Staphylococcus aureus SAUSA300_2261 Lactose phosphotransferase system repressor

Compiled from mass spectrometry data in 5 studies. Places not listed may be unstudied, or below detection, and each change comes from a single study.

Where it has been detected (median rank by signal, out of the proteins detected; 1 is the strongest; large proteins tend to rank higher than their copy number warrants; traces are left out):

  cultured cells: rank 790 of 1500 (5 studies, 560 to 1000)

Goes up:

  6 h vs 3 h of growth, in cells of Staphylococcus aureus USA300 LAC grown in TSB: 1.6x (n=4)
  16 h vs 3 h of growth, in cells of Staphylococcus aureus USA300 LAC grown in TSB: 2.8x (n=4)
  growth on bovine serum vs growth on BHI, in Staphylococcus aureus JE2 (MRSA) cultures grown on agar: 5x (n=5)
  growth in milk vs growth on BHI, in Staphylococcus aureus JE2 (MRSA) cultures grown on agar: 5.8x (n=5)